Proximity labeling of the human proteasome with PSMC2-BirA* in HEK293 (Flp-In T-REx) cells versus free BirA* (1 to 328 of 986)

PSMC2 (also called Rpt1) is one of the six AAA-ATPases forming the base of the 19S regulatory particle, which unfolds ubiquitinated substrates and feeds them into the 20S proteolytic core. Human Flp-In T-REx 293 cells expressing a tetracycline-inducible PSMC2 fused to the promiscuous biotin ligase BirA* were supplied with biotin. Biotinylated neighbouring proteins were then pulled down with streptavidin and compared with pull-downs from cells expressing BirA* alone.

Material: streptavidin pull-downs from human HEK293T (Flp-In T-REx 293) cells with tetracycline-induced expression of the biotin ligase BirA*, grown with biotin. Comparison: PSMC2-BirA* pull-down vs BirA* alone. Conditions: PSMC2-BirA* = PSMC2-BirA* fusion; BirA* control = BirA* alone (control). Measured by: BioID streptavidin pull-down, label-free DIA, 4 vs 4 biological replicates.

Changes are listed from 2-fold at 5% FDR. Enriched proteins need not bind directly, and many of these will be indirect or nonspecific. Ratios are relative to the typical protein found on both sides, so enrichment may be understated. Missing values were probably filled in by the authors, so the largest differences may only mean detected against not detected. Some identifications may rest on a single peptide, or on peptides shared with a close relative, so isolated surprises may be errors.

Of 4950 proteins tested, 986 were enriched.

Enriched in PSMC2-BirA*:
- PSMC2  210×, 4/4 agree, q=4e-08
- ATRIP  190×, 4/4 agree, q=4e-08
- PSMC6  130×, 4/4 agree, q=6e-08
- DFFB  120×, 4/4 agree, q=5e-05
- KCTD15  97×, 4/4 agree, q=1e-05
- VPS54  82×, 4/4 agree, q=2e-05
- PSMC5  73×, 4/4 agree, q=4e-08
- PAAF1  51×, 4/4 agree, q=6e-07
- PSMD2  48×, 4/4 agree, q=6e-07
- PSMD1  37×, 4/4 agree, q=4e-08
- PSMC4  33×, 4/4 agree, q=7e-07
- CAMKK1  30×, 4/4 agree, q=3e-05
- UBLCP1  29×, 4/4 agree, q=4e-07
- PSMC3  29×, 4/4 agree, q=1e-07
- TMBIM4  28×, 4/4 agree, q=0.002
- PSMD9  26×, 4/4 agree, q=8e-07
- FAM171A2  24×, 4/4 agree, q=0.0003
- PSMD10  17×, 4/4 agree, q=1e-06
- PSMC1  17×, 4/4 agree, q=3e-06
- TTC12  16×, 4/4 agree, q=3e-06
- HEATR6  14×, 4/4 agree, q=1e-06
- PIH1D1  13×, 4/4 agree, q=8e-06
- RUVBL1  13×, 4/4 agree, q=9e-07
- RUVBL2  12×, 4/4 agree, q=1e-06
- USP14  12×, 4/4 agree, q=1e-06
- GTPBP3  12×, 4/4 agree, q=2e-06
- SUGT1  12×, 4/4 agree, q=8e-07
- POLR1E  11×, 4/4 agree, q=0.006
- WDR45  11×, 4/4 agree, q=2e-06
- PLCG1  11×, 4/4 agree, q=8e-05
- MRTFA  10×, 4/4 agree, q=2e-06
- RPAP3  9.5×, 4/4 agree, q=1e-06
- MTMR1  9.5×, 4/4 agree, q=3e-06
- BBS7  9.4×, 4/4 agree, q=1e-06
- AKAP11  9.3×, 4/4 agree, q=0.0005
- IL1RL1  9.2×, 4/4 agree, q=2e-06
- GNPAT  9.2×, 4/4 agree, q=0.0005
- TRAF3IP1  9×, 4/4 agree, q=0.001
- ELP5  8.9×, 4/4 agree, q=0.0004
- PSMB6  8.8×, 4/4 agree, q=5e-06
- CCT8  8.5×, 4/4 agree, q=2e-06
- RAD51C  8.5×, 4/4 agree, q=1e-06
- OFD1  8.4×, 4/4 agree, q=2e-06
- SNX16  8.3×, 4/4 agree, q=0.0006
- SKA3  8.3×, 4/4 agree, q=9e-07
- CACYBP  8.2×, 4/4 agree, q=6e-07
- NUTF2  8.2×, 4/4 agree, q=3e-05
- ATG4C  8.2×, 4/4 agree, q=4e-06
- SH2B2  8×, 4/4 agree, q=1e-05
- HAUS6  8×, 4/4 agree, q=8e-07
- PFDN1  7.9×, 4/4 agree, q=8e-07
- ZBED4  7.9×, 4/4 agree, q=0.01
- HSPBP1  7.8×, 4/4 agree, q=0.0009
- FRS2  7.8×, 4/4 agree, q=8e-05
- FHAD1  7.8×, 4/4 agree, q=0.02
- NUDT19  7.7×, 4/4 agree, q=0.002
- UXT  7.6×, 4/4 agree, q=7e-06
- PSMA5  7.6×, 4/4 agree, q=4e-06
- NCK2  7.5×, 4/4 agree, q=7e-06
- SPAG1  7.5×, 4/4 agree, q=3e-06
- FOXO1  7.5×, 4/4 agree, q=3e-06
- SPATA18  7.4×, 4/4 agree, q=0.002
- PSMD6  7.4×, 4/4 agree, q=1e-05
- MBD6  7.4×, 4/4 agree, q=6e-05
- OTUD7B/OTUD7A  7.3×, 4/4 agree, q=0.0001
- PXN  7.2×, 4/4 agree, q=1e-06
- INPP5B  7.2×, 4/4 agree, q=0.002
- DDRGK1  7.1×, 4/4 agree, q=0.008
- IP6K1  7.1×, 4/4 agree, q=8e-06
- PSMA1  7×, 4/4 agree, q=0.0001
- APAF1  6.9×, 4/4 agree, q=5e-05
- IPMK  6.9×, 4/4 agree, q=0.004
- TRIM56  6.9×, 4/4 agree, q=0.003
- RINT1  6.9×, 4/4 agree, q=0.0003
- NRBP1  6.9×, 4/4 agree, q=3e-06
- PPID  6.8×, 4/4 agree, q=6e-06
- FKBP4  6.8×, 4/4 agree, q=3e-06
- CALCOCO2  6.8×, 4/4 agree, q=0.006
- CRK  6.7×, 4/4 agree, q=2e-05
- PSMD11  6.7×, 4/4 agree, q=4e-06
- ECPAS  6.7×, 4/4 agree, q=2e-06
- SNAPIN  6.6×, 4/4 agree, q=4e-06
- S100A10  6.6×, 4/4 agree, q=2e-05
- CYLD  6.5×, 4/4 agree, q=9e-07
- COMMD3  6.4×, 4/4 agree, q=3e-06
- ENSA  6.4×, 4/4 agree, q=0.0003
- SKA2  6.4×, 4/4 agree, q=4e-05
- CABLES1  6.4×, 4/4 agree, q=7e-06
- SNX5  6.3×, 4/4 agree, q=3e-06
- ABI1  6.3×, 4/4 agree, q=1e-05
- MAD2L2  6.3×, 4/4 agree, q=5e-06
- NUDCD3  6.2×, 4/4 agree, q=9e-06
- NUDT5  6.2×, 4/4 agree, q=6e-06
- ADRM1  6.2×, 4/4 agree, q=0.003
- TRIM9  6.2×, 4/4 agree, q=3e-06
- CPSF3  6.1×, 4/4 agree, q=1e-06
- TBC1D2B  6.1×, 4/4 agree, q=1e-05
- DHPS  6×, 4/4 agree, q=2e-06
- LIAT1  6×, 4/4 agree, q=0.002
- GGA3  6×, 4/4 agree, q=0.0001
- ANKRD28  6×, 4/4 agree, q=3e-06
- DNAJA1  5.9×, 4/4 agree, q=1e-05
- NUDC  5.9×, 4/4 agree, q=1e-05
- IGBP1  5.9×, 4/4 agree, q=3e-05
- SH3D19  5.8×, 4/4 agree, q=2e-06
- NDUFA8  5.8×, 4/4 agree, q=3e-05
- SH3GL2  5.7×, 4/4 agree, q=0.01
- PHACTR4  5.7×, 4/4 agree, q=4e-06
- HAUS7  5.7×, 4/4 agree, q=2e-05
- ARHGEF6  5.7×, 4/4 agree, q=5e-05
- PSMD12  5.6×, 4/4 agree, q=2e-06
- YAP1  5.5×, 4/4 agree, q=0.009
- PTPN2  5.5×, 4/4 agree, q=1e-06
- DDHD2  5.5×, 4/4 agree, q=2e-05
- AHI1  5.5×, 4/4 agree, q=6e-05
- VBP1  5.5×, 4/4 agree, q=1e-06
- RGPD5  5.4×, 4/4 agree, q=1e-05
- CCT7  5.4×, 4/4 agree, q=4e-06
- DPCD  5.4×, 4/4 agree, q=9e-06
- CCP110  5.4×, 4/4 agree, q=2e-05
- RAPGEF1  5.3×, 4/4 agree, q=4e-05
- MLX  5.3×, 4/4 agree, q=3e-05
- INTS14  5.3×, 4/4 agree, q=0.001
- DNAAF10  5.3×, 4/4 agree, q=1e-05
- AIP  5.3×, 4/4 agree, q=4e-06
- USP15  5.3×, 4/4 agree, q=2e-06
- STXBP4  5.3×, 4/4 agree, q=3e-06
- SBF1  5.3×, 4/4 agree, q=5e-06
- SYNJ1  5.2×, 4/4 agree, q=2e-06
- RPS6KC1  5.2×, 4/4 agree, q=5e-05
- PFDN5  5.2×, 4/4 agree, q=4e-06
- TBC1D23  5.2×, 4/4 agree, q=0.0003
- CRKL  5.2×, 4/4 agree, q=7e-06
- CEP131  5.2×, 4/4 agree, q=2e-05
- ATG2B  5.1×, 4/4 agree, q=2e-06
- BCAR1  5.1×, 4/4 agree, q=7e-06
- UNC45A  5.1×, 4/4 agree, q=6e-06
- KANK2  5.1×, 4/4 agree, q=1e-05
- ERC1  5.1×, 4/4 agree, q=8e-06
- HAUS2  5.1×, 4/4 agree, q=1e-05
- RTTN  5.1×, 4/4 agree, q=0.0006
- FGD1  5.1×, 4/4 agree, q=0.0003
- SKA1  5.1×, 4/4 agree, q=3e-05
- FAM114A2  5.1×, 4/4 agree, q=4e-06
- EPS8  5.1×, 4/4 agree, q=0.0006
- EXO1  5×, 4/4 agree, q=0.0006
- ARHGEF7  5×, 4/4 agree, q=6e-06
- CEP55  5×, 4/4 agree, q=2e-05
- NELFCD  5×, 4/4 agree, q=5e-06
- CCNB2  4.9×, 4/4 agree, q=0.0002
- NFKBIE  4.9×, 4/4 agree, q=0.0004
- NAA30  4.9×, 4/4 agree, q=1e-05
- R3HCC1L  4.9×, 4/4 agree, q=3e-05
- RBSN  4.9×, 4/4 agree, q=3e-05
- TPGS1  4.9×, 4/4 agree, q=6e-05
- PSMA4  4.9×, 4/4 agree, q=4e-05
- FAM117B  4.8×, 4/4 agree, q=2e-05
- TRAF2  4.8×, 4/4 agree, q=6e-05
- SMCR8  4.8×, 4/4 agree, q=6e-06
- HAUS1  4.8×, 4/4 agree, q=4e-05
- CDR2  4.8×, 4/4 agree, q=9e-05
- NEK9  4.8×, 4/4 agree, q=1e-06
- ANKS1A  4.8×, 4/4 agree, q=6e-06
- CAMK1D  4.8×, 4/4 agree, q=0.0005
- KNSTRN  4.8×, 4/4 agree, q=1e-05
- DNAAF5  4.8×, 4/4 agree, q=0.0003
- MOB2  4.8×, 4/4 agree, q=8e-06
- PSMA2  4.7×, 4/4 agree, q=9e-05
- ANAPC4  4.7×, 4/4 agree, q=1e-05
- ELP4  4.7×, 4/4 agree, q=3e-06
- SCO1  4.7×, 4/4 agree, q=0.04
- CCT2  4.7×, 4/4 agree, q=1e-05
- MAPT  4.7×, 4/4 agree, q=0.0004
- CDC26  4.7×, 4/4 agree, q=0.004
- TEX2  4.6×, 4/4 agree, q=0.0001
- SPART  4.6×, 4/4 agree, q=5e-06
- SPAG5  4.6×, 4/4 agree, q=4e-06
- PSMB5  4.6×, 4/4 agree, q=0.0004
- CDC23  4.6×, 4/4 agree, q=1e-06
- DENND10P1  4.6×, 4/4 agree, q=8e-06
- ABR  4.5×, 4/4 agree, q=0.0002
- WIPI2  4.5×, 4/4 agree, q=3e-05
- STK38  4.5×, 4/4 agree, q=7e-06
- MCF2L  4.5×, 4/4 agree, q=0.0001
- LIMD1  4.5×, 4/4 agree, q=5e-06
- HAUS8  4.5×, 4/4 agree, q=5e-06
- TBC1D15  4.5×, 4/4 agree, q=1e-05
- PFDN6  4.5×, 4/4 agree, q=1e-05
- ELP6  4.5×, 4/4 agree, q=3e-05
- ZNF185  4.5×, 4/4 agree, q=0.0001
- CDC37  4.5×, 4/4 agree, q=2e-05
- BIRC6  4.5×, 4/4 agree, q=3e-06
- PSMB7  4.4×, 4/4 agree, q=7e-05
- DGKH  4.4×, 4/4 agree, q=6e-06
- HDLBP  4.4×, 4/4 agree, q=9e-06
- COMMD8  4.4×, 4/4 agree, q=0.0001
- MTMR4  4.4×, 4/4 agree, q=1e-05
- SNX6  4.4×, 4/4 agree, q=3e-06
- PFDN2  4.4×, 4/4 agree, q=1e-05
- HAUS5  4.4×, 4/4 agree, q=6e-05
- C1orf198  4.4×, 4/4 agree, q=1e-05
- KEAP1  4.4×, 4/4 agree, q=8e-06
- EXOC5  4.4×, 4/4 agree, q=0.0001
- ARHGEF10  4.4×, 4/4 agree, q=1e-05
- GSDME  4.4×, 4/4 agree, q=2e-05
- SIRT2  4.4×, 4/4 agree, q=0.0002
- SPATA2L  4.4×, 4/4 agree, q=0.01
- NUP43  4.4×, 4/4 agree, q=7e-05
- SH3GLB2  4.4×, 4/4 agree, q=8e-05
- WASH3P/WASH2P/WASH6P  4.4×, 4/4 agree, q=0.01
- KIF11  4.4×, 4/4 agree, q=8e-06
- ASCC2  4.4×, 4/4 agree, q=4e-05
- GLMN  4.4×, 4/4 agree, q=6e-06
- DIAPH3  4.4×, 4/4 agree, q=1e-05
- ASCC1  4.3×, 4/4 agree, q=6e-05
- PDLIM5  4.3×, 4/4 agree, q=3e-06
- RABGEF1  4.3×, 4/4 agree, q=9e-06
- PFDN4  4.3×, 4/4 agree, q=6e-06
- RAP1GDS1  4.3×, 4/4 agree, q=0.0003
- TBKBP1  4.2×, 4/4 agree, q=6e-05
- CAMSAP1  4.2×, 4/4 agree, q=1e-06
- EXOC4  4.2×, 4/4 agree, q=2e-06
- EPN1  4.2×, 4/4 agree, q=3e-05
- MB21D2  4.2×, 4/4 agree, q=0.002
- FAM135A  4.2×, 4/4 agree, q=4e-05
- CCDC85C  4.2×, 4/4 agree, q=0.0002
- CCDC8  4.2×, 4/4 agree, q=0.0005
- ARFGAP3  4.2×, 4/4 agree, q=4e-05
- CIP2A  4.2×, 4/4 agree, q=3e-05
- GPRASP2  4.2×, 4/4 agree, q=0.0002
- RAP1GAP  4.2×, 4/4 agree, q=0.0003
- APBB2  4.1×, 4/4 agree, q=6e-05
- CEP170B  4.1×, 4/4 agree, q=1e-05
- CEP43  4.1×, 4/4 agree, q=0.0003
- NRBF2  4.1×, 4/4 agree, q=1e-05
- VPS25  4.1×, 4/4 agree, q=7e-05
- CTNNAL1  4.1×, 4/4 agree, q=0.001
- VPS11  4.1×, 4/4 agree, q=0.002
- SCOC  4.1×, 4/4 agree, q=0.0007
- ANAPC13  4.1×, 4/4 agree, q=0.0007
- SEPTIN11  4.1×, 4/4 agree, q=4e-06
- SNCB  4.1×, 4/4 agree, q=0.0002
- NISCH  4×, 4/4 agree, q=1e-05
- HAUS3  4×, 4/4 agree, q=5e-06
- CBL  4×, 4/4 agree, q=1e-05
- PPP1R7  4×, 4/4 agree, q=0.0002
- ARFGEF3  4×, 4/4 agree, q=0.0002
- TRIP11  4×, 4/4 agree, q=1e-05
- TLN1  4×, 4/4 agree, q=2e-06
- WASHC5  4×, 4/4 agree, q=1e-05
- BUB1B  4×, 4/4 agree, q=1e-05
- CAMK1  4×, 4/4 agree, q=0.0002
- PDRG1  4×, 4/4 agree, q=0.004
- PASK  4×, 4/4 agree, q=0.0003
- HGS  4×, 4/4 agree, q=1e-05
- RTN3  4×, 4/4 agree, q=6e-05
- SWAP70  4×, 4/4 agree, q=5e-05
- ZNRD2  3.9×, 4/4 agree, q=0.0001
- FAAP100  3.9×, 4/4 agree, q=0.0002
- MAST4  3.9×, 4/4 agree, q=3e-05
- FAM83D  3.9×, 4/4 agree, q=0.0003
- POLI  3.9×, 4/4 agree, q=0.008
- DIP2A  3.9×, 4/4 agree, q=0.0001
- EPHA2  3.9×, 4/4 agree, q=2e-05
- PSMD7  3.9×, 4/4 agree, q=5e-05
- DTD1  3.9×, 4/4 agree, q=0.0003
- POLR3D  3.9×, 4/4 agree, q=0.005
- MTMR6  3.9×, 4/4 agree, q=4e-05
- SMG1  3.9×, 4/4 agree, q=5e-05
- GOLGA5  3.9×, 4/4 agree, q=6e-06
- VIPAS39  3.9×, 4/4 agree, q=0.001
- PSMB3  3.9×, 4/4 agree, q=0.0002
- TBK1  3.9×, 4/4 agree, q=3e-06
- ARHGAP17  3.9×, 4/4 agree, q=3e-05
- SPAG9  3.8×, 4/4 agree, q=7e-06
- TTC1  3.8×, 4/4 agree, q=3e-05
- AGL  3.8×, 4/4 agree, q=0.001
- EPS15L1  3.8×, 4/4 agree, q=1e-05
- PALLD  3.8×, 4/4 agree, q=2e-05
- CEP97  3.8×, 4/4 agree, q=0.0002
- IFT81  3.8×, 4/4 agree, q=0.0002
- ZFYVE9  3.8×, 4/4 agree, q=0.0001
- USP25  3.8×, 4/4 agree, q=0.01
- CKAP5  3.8×, 4/4 agree, q=3e-06
- POC1B  3.8×, 4/4 agree, q=0.002
- XIAP  3.8×, 4/4 agree, q=0.0001
- WDR35  3.8×, 4/4 agree, q=0.009
- PSMB1  3.8×, 4/4 agree, q=2e-05
- AAGAB  3.8×, 4/4 agree, q=6e-06
- ASPSCR1  3.8×, 4/4 agree, q=0.04
- FAM193A  3.8×, 4/4 agree, q=2e-05
- BRK1  3.8×, 4/4 agree, q=0.001
- TANGO6  3.8×, 4/4 agree, q=5e-05
- ATM  3.8×, 4/4 agree, q=6e-05
- HOOK1  3.8×, 4/4 agree, q=6e-05
- PHKA1  3.8×, 4/4 agree, q=4e-05
- FLNA  3.7×, 4/4 agree, q=1e-05
- ECD  3.7×, 4/4 agree, q=0.0005
- BLTP2  3.7×, 4/4 agree, q=1e-05
- N4BP2  3.7×, 4/4 agree, q=4e-06
- TRAF5  3.7×, 4/4 agree, q=0.01
- TOMM34  3.7×, 4/4 agree, q=7e-05
- PPP6R3  3.7×, 4/4 agree, q=9e-06
- HERC2  3.7×, 4/4 agree, q=7e-05
- SNX24  3.7×, 4/4 agree, q=6e-06
- DNAJA2  3.7×, 4/4 agree, q=3e-05
- CORO1B  3.7×, 4/4 agree, q=0.0006
- HAUS4  3.7×, 4/4 agree, q=2e-05
- ITPKC  3.7×, 4/4 agree, q=0.0006
- ITSN1  3.7×, 4/4 agree, q=9e-06
- ERICH5  3.6×, 4/4 agree, q=0.0006
- ATG2A  3.6×, 4/4 agree, q=0.002
- GIT2  3.6×, 4/4 agree, q=4e-05
- HECTD1  3.6×, 4/4 agree, q=0.0007
- ITFG2  3.6×, 4/4 agree, q=0.0004
- C9orf72  3.6×, 4/4 agree, q=6e-05
- ME1  3.6×, 4/4 agree, q=0.0003
- KIF16B  3.6×, 4/4 agree, q=2e-05
- COMMD2  3.6×, 4/4 agree, q=0.005
- TTC28  3.6×, 4/4 agree, q=5e-06
- OSBPL6  3.6×, 4/4 agree, q=3e-05
- MAPRE1  3.6×, 4/4 agree, q=2e-05
- TNIK  3.6×, 4/4 agree, q=5e-05
- GIT1  3.6×, 4/4 agree, q=1e-05
- MPHOSPH9  3.5×, 4/4 agree, q=2e-05
- SNAP29  3.5×, 4/4 agree, q=0.0003
- SCYL3  3.5×, 4/4 agree, q=0.0002
- AAK1  3.5×, 4/4 agree, q=6e-05

Enrichment is led by the 19S base: the ATPases PSMC1 to PSMC6 and the scaffolds PSMD1 and PSMD2. Alongside them are the base assembly chaperones PSMD9 and PSMD10, the ATPase-associated factor PAAF1, the proteasome-bound deubiquitinase USP14 and the phosphatase UBLCP1. The R2TP components RUVBL1, RUVBL2 and PIH1D1, which help assemble large complexes, also rise. Several strongly enriched proteins outside the ubiquitin–proteasome system, such as ATRIP, DFFB and KCTD15, should be treated as unconfirmed proximity candidates.